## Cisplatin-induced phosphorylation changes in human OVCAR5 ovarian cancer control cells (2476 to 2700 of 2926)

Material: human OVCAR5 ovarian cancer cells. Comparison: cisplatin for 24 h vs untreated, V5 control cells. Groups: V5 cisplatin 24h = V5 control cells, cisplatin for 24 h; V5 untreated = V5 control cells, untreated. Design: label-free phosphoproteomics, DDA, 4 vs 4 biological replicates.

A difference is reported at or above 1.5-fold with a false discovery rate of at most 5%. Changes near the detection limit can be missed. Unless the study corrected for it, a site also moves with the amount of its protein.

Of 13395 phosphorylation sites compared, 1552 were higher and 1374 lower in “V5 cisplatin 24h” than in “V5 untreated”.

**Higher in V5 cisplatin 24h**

| gene name | site | accession | name | fold change | same direction in |
| --- | --- | --- | --- | --- | --- |
| BRF1 | S436 | Q92994 | Transcription factor IIIB 90 kDa subunit | 1.9-fold | 3/3 |
| SETD2 | S754 | Q9BYW2 | Histone-lysine N-methyltransferase SETD2 | 1.9-fold | 4/4 |
| MEPCE | T213 | Q7L2J0 | 7SK snRNA methylphosphate capping enzyme | 1.9-fold | 4/4 |
| DCAF6 | T654 and/or S657 | Q58WW2 | DDB1- and CUL4-associated factor 6 | 1.9-fold | 4/4 |
| EPB41L1 | S678 | Q9H4G0 | Band 4.1-like protein 1 | 1.9-fold | 4/4 |
| ZC3H13 | S1409 | Q5T200 | Zinc finger CCCH domain-containing protein 13 | 1.9-fold | 2/2 |
| UBAP2L | S439 | Q14157 | Ubiquitin-associated protein 2-like | 1.9-fold | 4/4 |
| HMGA1 | S9 | P17096 | High mobility group protein HMG-I/HMG-Y | 1.9-fold | 4/4 |
| GLCCI1 | S108 | Q86VQ1 | Glucocorticoid-induced transcript 1 protein | 1.9-fold | 4/4 |
| RSF1 | S1359 | Q96T23 | Remodeling and spacing factor 1 | 1.9-fold | 4/4 |
| IRS1 | S527 | P35568 | Insulin receptor substrate 1 | 1.9-fold | 4/4 |
| RBM5 | S621 | P52756 | RNA-binding protein 5 | 1.9-fold | 4/4 |
| CDCA3 | S29 | Q99618 | Cell division cycle-associated protein 3 | 1.9-fold | 4/4 |
| ITGB4 | S1486 | P16144 | Integrin beta-4 | 1.9-fold | 4/4 |
| IWS1 | S440 | Q96ST2 | Protein IWS1 homolog | 1.9-fold | 4/4 |
| NHSL3 | S341 | Q9P206 | NHS-like protein 3 | 1.9-fold | 4/4 |
| SNAPC4 | S1398 and/or S1400 | Q5SXM2 | snRNA-activating protein complex subunit 4 | 1.9-fold | 3/3 |
| PIMREG | S137 | Q9BSJ6 | Protein PIMREG | 1.9-fold | 4/4 |
| NOP58 | S502 | Q9Y2X3 | Nucleolar protein 58 | 1.9-fold | 4/4 |
| PXN | S130 | P49023 | Paxillin | 1.9-fold | 4/4 |
| TANC1 | S63 | Q9C0D5 | Protein TANC1 | 1.9-fold | 4/4 |
| RBL2 | T694 | Q08999 | Retinoblastoma-like protein 2 | 1.9-fold | 4/4 |
| RUNDC1 | S71 | Q96C34 | RUN domain-containing protein 1 | 1.9-fold | 4/4 |
| SCRIB | S1309 | Q14160 | Protein scribble homolog | 1.9-fold | 4/4 |
| ASAP1 | S843 | Q9ULH1 | Arf-GAP with SH3 domain, ANK repeat and PH domain-containing protein 1 | 1.9-fold | 4/4 |
| ANP32A | S29 | P39687 | Acidic leucine-rich nuclear phosphoprotein 32 family member A | 1.9-fold | 4/4 |
| ZNF148 | S301 | Q9UQR1 | Zinc finger protein 148 | 1.9-fold | 4/4 |
| NDE1 | S211 | Q9NXR1 | Nuclear distribution protein nudE homolog 1 | 1.9-fold | 4/4 |
| BCL7C | S100 | Q8WUZ0 | B-cell CLL/lymphoma 7 protein family member C | 1.9-fold | 4/4 |
| FRMD8 | S24 | Q9BZ67 | FERM domain-containing protein 8 | 1.9-fold | 4/4 |
| APTX | S132 | Q7Z2E3 | Aprataxin | 1.9-fold | 4/4 |
| CHD3 | S1605 | Q12873 | Chromodomain-helicase-DNA-binding protein 3 | 1.9-fold | 4/4 |
| RIF1 | S1688 | Q5UIP0 | Telomere-associated protein RIF1 | 1.9-fold | 4/4 |
| NCOA5 | S381 | Q9HCD5 | Nuclear receptor coactivator 5 | 1.9-fold | 4/4 |
| RBM15B | S267 | Q8NDT2 | Putative RNA-binding protein 15B | 1.9-fold | 4/4 |
| PHF14 | S290 | O94880 | PHD finger protein 14 | 1.9-fold | 4/4 |
| PPP1R12A | S507 | O14974 | Protein phosphatase 1 regulatory subunit 12A | 1.9-fold | 4/4 |
| CCNT2 | S601 | O60583 | Cyclin-T2 | 1.9-fold | 4/4 |
| ATXN3 | S265 | P54252 | Ataxin-3 | 1.9-fold | 3/3 |
| CRTC1 | S151 | Q6UUV9 | CREB-regulated transcription coactivator 1 | 1.9-fold | 3/3 |
| USP20 | S134 | Q9Y2K6 | Ubiquitin carboxyl-terminal hydrolase 20 | 1.9-fold | 4/4 |
| SRRM2 | T2316 | Q9UQ35 | Serine/arginine repetitive matrix protein 2 | 1.9-fold | 4/4 |
| PCM1 | S68 | Q15154 | Pericentriolar material 1 protein | 1.9-fold | 4/4 |
| RBL1 | S1037 | P28749 | Retinoblastoma-like protein 1 | 1.9-fold | 4/4 |
| MKI67 | T1261 | P46013 | Proliferation marker protein Ki-67 | 1.9-fold | 4/4 |
| CAMSAP1 | S1400 | Q5T5Y3 | Calmodulin-regulated spectrin-associated protein 1 | 1.9-fold | 4/4 |
| CDC20 | T70 | Q12834 | Cell division cycle protein 20 homolog | 1.9-fold | 3/3 |
| METTL3 | S350 | Q86U44 | N(6)-adenosine-methyltransferase catalytic subunit METTL3 | 1.9-fold | 4/4 |
| CEP43 | S160 | O95684 | Centrosomal protein 43 | 1.9-fold | 4/4 |
| BCAR1 | S440 | P56945 | Breast cancer anti-estrogen resistance protein 1 | 1.9-fold | 4/4 |
| MED1 | S1453 | Q15648 | Mediator of RNA polymerase II transcription subunit 1 | 1.9-fold | 3/3 |
| AHDC1 | S1507 | Q5TGY3 | Transcription factor Gibbin | 1.9-fold | 4/4 |
| ITGB4 | S1454 | P16144 | Integrin beta-4 | 1.9-fold | 4/4 |
| NR3C1 | S134 | P04150 | Glucocorticoid receptor | 1.9-fold | 4/4 |
| KDM3A | S264 | Q9Y4C1 | Lysine-specific demethylase 3A | 1.9-fold | 4/4 |
| ARID2 | S689 | Q68CP9 | AT-rich interactive domain-containing protein 2 | 1.9-fold | 4/4 |
| HIRIP3 | S291 | Q9BW71 | HIRA-interacting protein 3 | 1.9-fold | 4/4 |
| BRSK2 | S393 | Q8IWQ3 | Serine/threonine-protein kinase BRSK2 | 1.9-fold | 4/4 |
| ERBIN | S1082 | Q96RT1 | Erbin | 1.9-fold | 4/4 |
| CHD6 | S36 | Q8TD26 | Chromodomain-helicase-DNA-binding protein 6 | 1.9-fold | 4/4 |
| NFATC2IP | S201 | Q8NCF5 | NFATC2-interacting protein | 1.9-fold | 4/4 |
| SBNO1 | S697 | A3KN83 | Protein strawberry notch homolog 1 | 1.9-fold | 4/4 |
| ZC3H4 | S1269 | Q9UPT8 | Zinc finger CCCH domain-containing protein 4 | 1.9-fold | 4/4 |
| TPX2 | S121 and/or S125 | Q9ULW0 | Targeting protein for Xklp2 | 1.9-fold | 4/4 |
| MYO9B | T1271 | Q13459 | Unconventional myosin-IXb | 1.9-fold | 4/4 |
| VAPB | S206 | O95292 | Vesicle-associated membrane protein-associated protein B/C | 1.9-fold | 4/4 |
| SMG1 | T3550 | Q96Q15 | Serine/threonine-protein kinase SMG1 | 1.9-fold | 4/4 |
| SPRY3 | S277 | O43610 | Protein sprouty homolog 3 | 1.9-fold | 4/4 |
| ZC3H4 | S1108 | Q9UPT8 | Zinc finger CCCH domain-containing protein 4 | 1.9-fold | 4/4 |
| ADD3 | S681 | Q9UEY8 | Gamma-adducin | 1.9-fold | 4/4 |
| KIF24 | S909 | Q5T7B8 | Kinesin-like protein KIF24 | 1.9-fold | 4/4 |
| CHAMP1 | S653 | Q96JM3 | Chromosome alignment-maintaining phosphoprotein 1 | 1.9-fold | 4/4 |
| SOS1 | S1078 | Q07889 | Son of sevenless homolog 1 | 1.9-fold | 4/4 |
| MAPT | S733 | P10636 | Microtubule-associated protein tau | 1.9-fold | 4/4 |
| CHD2 | S1365 | O14647 | Chromodomain-helicase-DNA-binding protein 2 | 1.9-fold | 2/2 |
| SRRM2 | S1382 | Q9UQ35 | Serine/arginine repetitive matrix protein 2 | 1.9-fold | 4/4 |
| TPR | S2037 | P12270 | Nucleoprotein TPR | 1.9-fold | 4/4 |
| TRIP12 | S987 | Q14669 | E3 ubiquitin-protein ligase TRIP12 | 1.9-fold | 4/4 |
| ARHGAP12 | S215 | Q8IWW6 | Rho GTPase-activating protein 12 | 1.9-fold | 4/4 |
| LSM14A | S178 | Q8ND56 | Protein LSM14 homolog A | 1.8-fold | 4/4 |
| TBC1D2B | S317 | Q9UPU7 | TBC1 domain family member 2B | 1.8-fold | 4/4 |
| PTPN3 | S425 | P26045 | Tyrosine-protein phosphatase non-receptor type 3 | 1.8-fold | 4/4 |
| SEC14L1 | S578 | Q92503 | SEC14-like protein 1 | 1.8-fold | 4/4 |
| CDK12 | S333 | Q9NYV4 | Cyclin-dependent kinase 12 | 1.8-fold | 4/4 |
| RYBP | S214 | Q8N488 | RING1 and YY1-binding protein | 1.8-fold | 3/3 |
| L1CAM | S1194 | P32004 | Neural cell adhesion molecule L1 | 1.8-fold | 4/4 |
| PXN | S126 | P49023 | Paxillin | 1.8-fold | 4/4 |
| PIAS1 | S485 | O75925 | E3 SUMO-protein ligase PIAS1 | 1.8-fold | 4/4 |
| NUP35 | S279 | Q8NFH5 | Nucleoporin NUP35 | 1.8-fold | 4/4 |
| IRS2 | S1162 | Q9Y4H2 | Insulin receptor substrate 2 | 1.8-fold | 4/4 |
| OTUD4 | S1024 | Q01804 | OTU domain-containing protein 4 | 1.8-fold | 4/4 |
| MGA | S607 | Q8IWI9 | MAX gene-associated protein | 1.8-fold | 4/4 |
| RSF1 | S1375 | Q96T23 | Remodeling and spacing factor 1 | 1.8-fold | 4/4 |
| RICTOR | S1385 and/or S1388 | Q6R327 | Rapamycin-insensitive companion of mTOR | 1.8-fold | 4/4 |
| FOXK1 | S428 | P85037 | Forkhead box protein K1 | 1.8-fold | 4/4 |
| SRRM2 | S2132 | Q9UQ35 | Serine/arginine repetitive matrix protein 2 | 1.8-fold | 4/4 |
| USP20 | S132 | Q9Y2K6 | Ubiquitin carboxyl-terminal hydrolase 20 | 1.8-fold | 4/4 |
| CDCA5 | S107 | Q96FF9 | Sororin | 1.8-fold | 4/4 |
| TBC1D5 | S544 | Q92609 | TBC1 domain family member 5 | 1.8-fold | 4/4 |
| GOLM2 | S374 | Q6P4E1 | Protein GOLM2 | 1.8-fold | 4/4 |
| TESK1 | S437 and/or S441 | Q15569 | Dual specificity testis-specific protein kinase 1 | 1.8-fold | 4/4 |
| ARHGAP12 | S201 | Q8IWW6 | Rho GTPase-activating protein 12 | 1.8-fold | 4/4 |
| HIRIP3 | S289 | Q9BW71 | HIRA-interacting protein 3 | 1.8-fold | 4/4 |
| RPS6KA3 | T365 | P51812 | Ribosomal protein S6 kinase alpha-3 | 1.8-fold | 4/4 |
| CHD7 | S2961 | Q9P2D1 | Chromodomain-helicase-DNA-binding protein 7 | 1.8-fold | 4/4 |
| CPD | T1370 | O75976 | Carboxypeptidase D | 1.8-fold | 4/4 |
| RAI14 | T297 | Q9P0K7 | Ankycorbin | 1.8-fold | 4/4 |
| BRCA1 | S423 | P38398 | Breast cancer type 1 susceptibility protein | 1.8-fold | 4/4 |
| USP24 | S1372 | Q9UPU5 | Ubiquitin carboxyl-terminal hydrolase 24 | 1.8-fold | 4/4 |
| ARHGEF11 | T668 | O15085 | Rho guanine nucleotide exchange factor 11 | 1.8-fold | 4/4 |
| SYNE2 | S6361 | Q8WXH0 | Nesprin-2 | 1.8-fold | 4/4 |
| STAG1 | S24 | Q8WVM7 | Cohesin subunit SA-1 | 1.8-fold | 4/4 |

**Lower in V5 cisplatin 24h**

| symbol | site | accession | protein | fold change | same direction in |
| --- | --- | --- | --- | --- | --- |
| INPP5F | S940 | Q9Y2H2 | Phosphatidylinositide phosphatase SAC2 | 1.7-fold | 4/4 |
| SLC22A7 | S531 and/or T534 and/or S535 | Q9Y694 | Solute carrier family 22 member 7 | 1.7-fold | 3/3 |
| ATRIP | S224 | Q8WXE1 | ATR-interacting protein | 1.7-fold | 4/4 |
| THAP4 | S283 | Q8WY91 | Peroxynitrite isomerase THAP4 | 1.7-fold | 4/4 |
| FOSL2 | S230 | P15408 | Fos-related antigen 2 | 1.7-fold | 4/4 |
| HMGXB4 | S497 | Q9UGU5 | HMG domain-containing protein 4 | 1.7-fold | 4/4 |
| TOP2A | S1213 | P11388 | DNA topoisomerase 2-alpha | 1.7-fold | 4/4 |
| ARHGEF16 | S174 | Q5VV41 | Rho guanine nucleotide exchange factor 16 | 1.7-fold | 4/4 |
| WDR44 | S96 | Q5JSH3 | WD repeat-containing protein 44 | 1.7-fold | 3/3 |
| GPATCH11 | S141 | Q8N954 | G patch domain-containing protein 11 | 1.7-fold | 3/3 |
| RASAL2 | S89 | Q9UJF2 | Ras GTPase-activating protein nGAP | 1.7-fold | 4/4 |
| SHB | S388 | Q15464 | SH2 domain-containing adapter protein B | 1.7-fold | 4/4 |
| HRH1 | S233 | P35367 | Histamine H1 receptor | 1.7-fold | 4/4 |
| ACIN1 | S208 | Q9UKV3 | Apoptotic chromatin condensation inducer in the nucleus | 1.7-fold | 4/4 |
| PSMD1 | T273 | Q99460 | 26S proteasome non-ATPase regulatory subunit 1 | 1.7-fold | 4/4 |
| CNN3 | S323 | Q15417 | Calponin-3 | 1.7-fold | 4/4 |
| H3-3A/H3C1/H3-7/… | S58 | P84243 | Histone H3.3 | 1.7-fold | 4/4 |
| SKIC2 | S245 | Q15477 | Superkiller complex protein 2 | 1.7-fold | 4/4 |
| IRS2 | S608 | Q9Y4H2 | Insulin receptor substrate 2 | 1.7-fold | 4/4 |
| DDX54 | S75 | Q8TDD1 | ATP-dependent RNA helicase DDX54 | 1.7-fold | 4/4 |
| TASOR2 | S2009 | Q5VWN6 | Protein TASOR 2 | 1.7-fold | 4/4 |
| RRP1B | S513 | Q14684 | Ribosomal RNA processing protein 1 homolog B | 1.7-fold | 4/4 |
| ARHGAP21 | S924 | Q5T5U3 | Rho GTPase-activating protein 21 | 1.7-fold | 4/4 |
| SURF6 | S206 | O75683 | Surfeit locus protein 6 | 1.7-fold | 4/4 |
| ARHGEF35 | S445 and/or S450 | A5YM69 | Rho guanine nucleotide exchange factor 35 | 1.7-fold | 4/4 |
| TASOR2 | S1541 | Q5VWN6 | Protein TASOR 2 | 1.7-fold | 4/4 |
| NUP98 | S653 | P52948 | Nuclear pore complex protein Nup98-Nup96 | 1.7-fold | 4/4 |
| MARCKS | S170 | P29966 | Myristoylated alanine-rich C-kinase substrate | 1.7-fold | 4/4 |
| SRFBP1 | S367 | Q8NEF9 | Serum response factor-binding protein 1 | 1.7-fold | 4/4 |
| PLEKHA4 | S575 | Q9H4M7 | Pleckstrin homology domain-containing family A member 4 | 1.7-fold | 4/4 |
| HUWE1 | S2600 | Q7Z6Z7 | E3 ubiquitin-protein ligase HUWE1 | 1.7-fold | 4/4 |
| TBC1D4 | S566 | O60343 | TBC1 domain family member 4 | 1.6-fold | 4/4 |
| ZNF609 | S560 | O15014 | Zinc finger protein 609 | 1.6-fold | 4/4 |
| SH3BP4 | S131 | Q9P0V3 | SH3 domain-binding protein 4 | 1.6-fold | 4/4 |
| RPRD1B | S134 | Q9NQG5 | Regulation of nuclear pre-mRNA domain-containing protein 1B | 1.6-fold | 4/4 |
| LRBA | S1100 | P50851 | Lipopolysaccharide-responsive and beige-like anchor protein | 1.6-fold | 4/4 |
| HDAC4 | S633 | P56524 | Histone deacetylase 4 | 1.6-fold | 4/4 |
| PRKCI | T564 | P41743 | Protein kinase C iota type | 1.6-fold | 3/3 |
| PAK2 | T143 | Q13177 | Serine/threonine-protein kinase PAK 2 | 1.6-fold | 4/4 |
| TTC7A | S182 | Q9ULT0 | Tetratricopeptide repeat protein 7A | 1.6-fold | 4/4 |
| RALBP1 | S463 | Q15311 | RalA-binding protein 1 | 1.6-fold | 4/4 |
| ZNF205 | S292 | O95201 | Transcriptional repressor RHIT | 1.6-fold | 4/4 |
| VPS4A | S97 | Q9UN37 | Vacuolar protein sorting-associated protein 4A | 1.6-fold | 3/3 |
| IRS1 | S323 | P35568 | Insulin receptor substrate 1 | 1.6-fold | 4/4 |
| ELL | S309 | P55199 | RNA polymerase II elongation factor ELL | 1.6-fold | 4/4 |
| KANK1 | S325 | Q14678 | KN motif and ankyrin repeat domain-containing protein 1 | 1.6-fold | 4/4 |
| BRMS1L | S197 | Q5PSV4 | Breast cancer metastasis-suppressor 1-like protein | 1.6-fold | 4/4 |
| TNKS1BP1 | S601 | Q9C0C2 | 182 kDa tankyrase-1-binding protein | 1.6-fold | 4/4 |
| DFFA | S232 | O00273 | DNA fragmentation factor subunit alpha | 1.6-fold | 3/3 |
| ITPRID2 | S668 | P28290 | Protein ITPRID2 | 1.6-fold | 4/4 |
| TJP2 | S130 | Q9UDY2 | Tight junction protein 2 | 1.6-fold | 4/4 |
| CASZ1 | S1758 | Q86V15 | Zinc finger protein castor homolog 1 | 1.6-fold | 4/4 |
| DYNC1LI1 | S207 | Q9Y6G9 | Cytoplasmic dynein 1 light intermediate chain 1 | 1.6-fold | 4/4 |
| SUPT7L | S108 | O94864 | STAGA complex 65 subunit gamma | 1.6-fold | 4/4 |
| TNS3 | S776 | Q68CZ2 | Tensin-3 | 1.6-fold | 4/4 |
| RBM33 | S741 | Q96EV2 | RNA-binding protein 33 | 1.6-fold | 4/4 |
| CYBRD1 | T241 | Q53TN4 | Plasma membrane ascorbate-dependent reductase CYBRD1 | 1.6-fold | 3/3 |
| SIPA1L3 | S172 | O60292 | Signal-induced proliferation-associated 1-like protein 3 | 1.6-fold | 3/3 |
| HCFC1 | S1507 | P51610 | Host cell factor 1 | 1.6-fold | 4/4 |
| IRS1 | S3 | P35568 | Insulin receptor substrate 1 | 1.6-fold | 4/4 |
| SPECC1L | S887 | Q69YQ0 | Cytospin-A | 1.6-fold | 4/4 |
| OCLN | S369 | Q16625 | Occludin | 1.6-fold | 4/4 |
| FCHSD2 | S644 | O94868 | F-BAR and double SH3 domains protein 2 | 1.6-fold | 4/4 |
| NEK9 | S868 | Q8TD19 | Serine/threonine-protein kinase Nek9 | 1.6-fold | 4/4 |
| MTA1 | S576 | Q13330 | Metastasis-associated protein MTA1 | 1.6-fold | 4/4 |
| TBC1D1 | S237 | Q86TI0 | TBC1 domain family member 1 | 1.6-fold | 4/4 |
| FGD6 | S515 | Q6ZV73 | FYVE, RhoGEF and PH domain-containing protein 6 | 1.6-fold | 4/4 |
| EIF4A3 | S12 | P38919 | Eukaryotic initiation factor 4A-III | 1.6-fold | 3/3 |
| C17orf49 | S70 | F8W1H0 | Chromatin complexes subunit BAP18 | 1.6-fold | 4/4 |
| CUX1 | S652 | P39880 | Homeobox protein cut-like 1 | 1.6-fold | 4/4 |
| KIAA1671 | S1800 | Q9BY89 | Uncharacterized protein KIAA1671 | 1.6-fold | 3/3 |
| H1-4/H1-3/H1-2 | S36 | P10412 | Histone H1.4 | 1.6-fold | 4/4 |
| BCL3 | S41 | P20749 | B-cell lymphoma 3 protein | 1.6-fold | 4/4 |
| ATXN2L | S559 | Q8WWM7 | Ataxin-2-like protein | 1.6-fold | 4/4 |
| WDR62 | S1228 | O43379 | WD repeat-containing protein 62 | 1.6-fold | 4/4 |
| EEF1B2 | S8 | P24534 | Elongation factor 1-beta | 1.6-fold | 4/4 |
| WAPL | S77 | Q7Z5K2 | Wings apart-like protein homolog | 1.6-fold | 4/4 |
| TRIM25 | S100 | Q14258 | E3 ubiquitin/ISG15 ligase TRIM25 | 1.6-fold | 4/4 |
| DEAF1 | S176 | O75398 | Deformed epidermal autoregulatory factor 1 homolog | 1.6-fold | 4/4 |
| ARFGEF1 | S1566 | Q9Y6D6 | Brefeldin A-inhibited guanine nucleotide-exchange protein 1 | 1.6-fold | 3/3 |
| SGO1 | S256 | Q5FBB7 | Shugoshin 1 | 1.6-fold | 4/4 |
| MPZL1 | S204 | O95297 | Myelin protein zero-like protein 1 | 1.6-fold | 4/4 |
| CHCHD3 | S50 | Q9NX63 | MICOS complex subunit MIC19 | 1.6-fold | 3/3 |
| CHD8 | S2008 | Q9HCK8 | Chromodomain-helicase-DNA-binding protein 8 | 1.6-fold | 4/4 |
| RREB1 | S161 | Q92766 | Ras-responsive element-binding protein 1 | 1.6-fold | 4/4 |
| DOCK4 | S1700 | Q8N1I0 | Dedicator of cytokinesis protein 4 | 1.6-fold | 4/4 |
| SERBP1 | S234 | Q8NC51 | SERPINE1 mRNA-binding protein 1 | 1.6-fold | 4/4 |
| MTSS2 | S612 | Q765P7 | Protein MTSS 2 | 1.6-fold | 4/4 |
| RABGEF1 | S132 | Q9UJ41 | Rab5 GDP/GTP exchange factor | 1.6-fold | 4/4 |
| MYSM1 | S340 | Q5VVJ2 | Deubiquitinase MYSM1 | 1.6-fold | 4/4 |
| CSDE1 | S482 | O75534 | Cold shock domain-containing protein E1 | 1.6-fold | 4/4 |
| SYNRG | S812 | Q9UMZ2 | Synergin gamma | 1.6-fold | 4/4 |
| MMTAG2 | S164 | Q9BU76 | Multiple myeloma tumor-associated protein 2 | 1.6-fold | 4/4 |
| FTSJ3 | T573 | Q8IY81 | pre-rRNA 2'-O-ribose RNA methyltransferase FTSJ3 | 1.6-fold | 4/4 |
| OTUD4 | S443 | Q01804 | OTU domain-containing protein 4 | 1.6-fold | 4/4 |
| UNG | S23 | P13051 | Uracil-DNA glycosylase | 1.6-fold | 4/4 |
| NUP88 | S442 | Q99567 | Nuclear pore complex protein Nup88 | 1.6-fold | 4/4 |
| AHNAK | S511 | Q09666 | Neuroblast differentiation-associated protein AHNAK | 1.6-fold | 4/4 |
| NUP35 | S73 | Q8NFH5 | Nucleoporin NUP35 | 1.6-fold | 4/4 |
| AKAP12 | S598 | Q02952 | A-kinase anchor protein 12 | 1.6-fold | 4/4 |
| SCRIB | S1448 | Q14160 | Protein scribble homolog | 1.6-fold | 4/4 |
| NPDC1 | S229 | Q9NQX5 | Neural proliferation differentiation and control protein 1 | 1.6-fold | 4/4 |
| SVIL | S707 | O95425 | Supervillin | 1.6-fold | 4/4 |
| HMGA2 | S44 | P52926 | High mobility group protein HMGI-C | 1.6-fold | 4/4 |
| NSD2 | T544 | O96028 | Histone-lysine N-methyltransferase NSD2 | 1.6-fold | 4/4 |
| PUM2 | S182 | Q8TB72 | Pumilio homolog 2 | 1.6-fold | 4/4 |
| TPRN | S362 | Q4KMQ1 | Taperin | 1.6-fold | 4/4 |
| RANBP2 | S788 | P49792 | E3 SUMO-protein ligase RanBP2 | 1.6-fold | 4/4 |
| GCC1 | S620 | Q96CN9 | GRIP and coiled-coil domain-containing protein 1 | 1.6-fold | 4/4 |
| PAN2 | S1189 | Q504Q3 | PAN2-PAN3 deadenylation complex catalytic subunit PAN2 | 1.6-fold | 4/4 |
| PHC3 | S315 | Q8NDX5 | Polyhomeotic-like protein 3 | 1.6-fold | 4/4 |
| ZCCHC2 | S236 | Q9C0B9 | Zinc finger CCHC domain-containing protein 2 | 1.6-fold | 3/3 |
| SLC12A4 | S967 | Q9UP95 | Solute carrier family 12 member 4 | 1.6-fold | 4/4 |